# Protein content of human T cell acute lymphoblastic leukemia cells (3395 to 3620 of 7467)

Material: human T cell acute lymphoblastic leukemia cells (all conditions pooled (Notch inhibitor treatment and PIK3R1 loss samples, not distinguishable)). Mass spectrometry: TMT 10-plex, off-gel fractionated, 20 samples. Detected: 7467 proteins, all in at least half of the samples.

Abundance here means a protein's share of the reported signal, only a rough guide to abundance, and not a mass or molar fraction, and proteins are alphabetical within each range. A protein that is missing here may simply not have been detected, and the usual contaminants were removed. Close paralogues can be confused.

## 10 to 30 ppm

| Symbol | Accession |
| --- | --- |
| A0A0C4DFX4 | A0A0C4DFX4 |
| A0A6Q8PF18 | A0A6Q8PF18 |
| AACS | Q86V21 |
| AAK1 | A0A096LP25 |
| ACAA1 | P09110 |
| ALDH6A1 | Q02252 |
| APMAP | H0Y512 |
| ARL8A | Q96BM9 |
| ARMC10 | Q8N2F6 |
| ARMC8 | Q8IUR7 |
| AS3MT | Q9HBK9 |
| ASH1L | Q9NR48 |
| ASPH | Q12797 |
| ATE1 | F5GXE4 |
| ATL2 | Q8NHH9 |
| ATP11C | A0A067XG54 |
| ATP6V1G1 | O75348 |
| ATR | Q13535 |
| BAZ2A | J3KPG5 |
| BDH1 | Q02338 |
| BLVRA | P53004 |
| C1orf174 | Q8IYL3 |
| C2orf76 | C9JTA8 |
| CABIN1 | Q9Y6J0 |
| CCDC127 | Q96BQ5 |
| CCDC51 | Q96ER9 |
| CCDC59 | Q9P031 |
| CCDC90B | Q9GZT6 |
| CCNK | O75909 |
| CCZ1B | P86790 |
| CDC20 | Q12834 |
| CDH2 | P19022 |
| CDS2 | O95674 |
| CEP112 | Q8N8E3 |
| CEP85L | Q5SZL2 |
| CHCHD6 | J3QTA6 |
| CIR1 | Q86X95 |
| CIZ1 | F5H2X7 |
| CKAP2L | Q8IYA6 |
| CMC1 | Q7Z7K0 |
| CNOT6L | Q96LI5 |
| COA3 | K7EPV0 |
| COG6 | Q9Y2V7 |
| COQ5 | Q5HYK3 |
| COQ8A | Q8NI60 |
| CRLF3 | Q8IUI8 |
| CSNK1E | P49674 |
| CTBP1 | Q13363 |
| CTDP1 | Q9Y5B0 |
| DCAKD | Q8WVC6 |
| DCP2 | Q8IU60 |
| DCPS | Q96C86 |
| DHX33 | Q9H6R0 |
| DNAAF5 | Q86Y56 |
| DNAJB12 | Q9NXW2 |
| DNAJB14 | Q8TBM8 |
| DOHH | Q9BU89 |
| DYNLT1 | P63172 |
| E2F4 | Q16254 |
| EEPD1 | Q7L9B9 |
| EIF2AK4 | Q9P2K8 |
| EIF2B2 | P49770 |
| EMC10 | M0R2A0 |
| ENPP4 | Q9Y6X5 |
| ESS2 | Q96DF8 |
| EXOSC1 | Q9Y3B2 |
| EXOSC5 | M0R050 |
| F11R | Q9Y624 |
| FAHD1 | Q6P587 |
| FAM120C | Q9NX05 |
| FOXM1 | Q08050 |
| FOXRED1 | Q96CU9 |
| FUNDC2 | Q9BWH2 |
| GAA | P10253 |
| GALK2 | Q01415 |
| GCFC2 | P16383 |
| GID8 | Q9NWU2 |
| GM2A | P17900 |
| GNL3L | Q9NVN8 |
| GOLM2 | Q6P4E1 |
| GSDMD | P57764 |
| H6PD | O95479 |
| HDHD2 | Q9H0R4 |
| HEBP1 | Q9NRV9 |
| HES1 | Q14469 |
| HSD17B7 | V9GYN3 |
| ICAM2 | J3QQX6 |
| ILK | A0A0A0MTH3 |
| INTS10 | Q9NVR2 |
| INTS12 | Q96CB8 |
| IPO4 | Q8TEX9 |
| IREB2 | P48200 |
| KANSL1 | Q7Z3B3 |
| KDM4A | O75164 |
| KDM4B | F5GX28 |
| KDM6A | O15550 |
| KEAP1 | Q14145 |
| KGD4 | P82909 |
| LIMK2 | B5MC51 |
| LMAN2L | Q9H0V9 |
| LRRC20 | Q8TCA0 |
| LSM1 | O15116 |
| MAFG | O15525 |
| MAP2K1 | Q02750 |
| MAP2K6 | P52564 |
| MCAM | P43121 |
| MED14 | O60244 |
| MED16 | Q9Y2X0 |
| METTL1 | Q9UBP6 |
| MFF | Q9GZY8 |
| MIEN1 | Q9BRT3 |
| MIS12 | Q9H081 |
| MPG | P29372 |
| MRPL21 | Q7Z2W9 |
| MRPL4 | Q9BYD3 |
| MRPL46 | Q9H2W6 |
| MRPS18A | Q9NVS2 |
| MT-CO2 | P00403 |
| MTHFS | P49914 |
| MTMR14 | Q8NCE2 |
| MTSS2 | Q765P7 |
| MYO1D | O94832 |
| MYO7B | Q6PIF6 |
| NAA40 | Q86UY6 |
| NDUFB6 | O95139 |
| NDUFS5 | O43920 |
| NEMP1 | O14524 |
| NFRKB | Q6P4R8 |
| NIN | Q8N4C6 |
| NISCH | Q9Y2I1 |
| NKTR | P30414 |
| NTHL1 | P78549 |
| NUDT11 | Q96G61 |
| NUDT9 | Q9BW91 |
| ORAI1 | Q96D31 |
| OSBPL11 | Q9BXB4 |
| PACS1 | Q6VY07 |
| PALM | O75781 |
| PARD3 | Q8TEW0 |
| PAXX | Q9BUH6 |
| PCID2 | Q5JVF3 |
| PCYOX1L | Q8NBM8 |
| PDP1 | Q9P0J1 |
| PHC3 | Q8NDX5 |
| PI4KB | A0A0B4J1S8 |
| PLGRKT | Q9HBL7 |
| PNISR | Q8TF01 |
| POLG | P54098 |
| POLR2H | C9JLU1 |
| POLRMT | O00411 |
| PPP1R18 | A0A0G2JHC2 |
| PRKAR1B | P31321 |
| PRTFDC1 | Q9NRG1 |
| PRUNE2 | H7BZH9 |
| QDPR | P09417 |
| QRSL1 | Q9H0R6 |
| RABGAP1L | Q5R372 |
| RANBP6 | O60518 |
| RAPGEF6 | Q8TEU7 |
| RESF1 | Q9HCM1 |
| RETREG3 | Q86VR2 |
| RGS19 | P49795 |
| RIPK1 | Q13546 |
| RLF | Q13129 |
| RMI1 | Q9H9A7 |
| RPF1 | Q9H9Y2 |
| RPP40 | O75818 |
| RPTOR | Q8N122 |
| RWDD4 | K4DI92 |
| RYBP | Q8N488 |
| SAMSN1 | Q9NSI8 |
| SCAI | Q8N9R8 |
| SCAMP2 | O15127 |
| SDCBP | G5EA09 |
| SEMA4A | Q9H3S1 |
| SGO1 | Q5FBB7 |
| SHC1 | P29353 |
| SKA1 | Q96BD8 |
| SMPD4 | Q9NXE4 |
| SNIP1 | Q8TAD8 |
| SNX15 | Q9NRS6 |
| SORBS3 | O60504 |
| SPDL1 | Q96EA4 |
| SPR | P35270 |
| SPTLC1 | O15269 |
| STON2 | Q8WXE9 |
| SYNJ2 | O15056 |
| TBC1D10A | Q9BXI6 |
| TBC1D13 | Q9NVG8 |
| TBC1D9B | Q66K14 |
| TDRKH | F6TB26 |
| TFB2M | Q9H5Q4 |
| THAP12 | O43422 |
| THY1 | E9PNQ8 |
| TIMM8B | G3XAN8 |
| TIMM9 | Q9Y5J7 |
| TM7SF3 | Q9NS93 |
| TMA7 | Q9Y2S6 |
| TMBIM6 | F8VSI7 |
| TMED7 | Q9Y3B3 |
| TOMM22 | Q9NS69 |
| TPM1 | H7BYY1 |
| TPMT | P51580 |
| TRAPPC5 | Q8IUR0 |
| TRNAU1AP | Q9NX07 |
| TSC22D4 | Q9Y3Q8 |
| TTC19 | Q6DKK2 |
| UBR1 | Q8IWV7 |
| UFC1 | Q9Y3C8 |
| URB2 | Q14146 |
| USP16 | Q9Y5T5 |
| VPS39 | Q96JC1 |
| WASHC4 | Q2M389 |
| WDR4 | P57081 |
| WDR76 | Q9H967 |
| XXYLT1 | Q8NBI6 |
| YTHDF3 | A0A087WY31 |
| ZC3H7B | Q9UGR2 |
| ZFC3H1 | O60293 |
| ZKSCAN8 | Q15776 |
| ZNF24 | P17028 |
| ZNF292 | O60281 |
| ZNF346 | Q9UL40 |
| ZNF384 | Q8TF68 |
| ZNF407 | Q9C0G0 |
| ZNF687 | Q8N1G0 |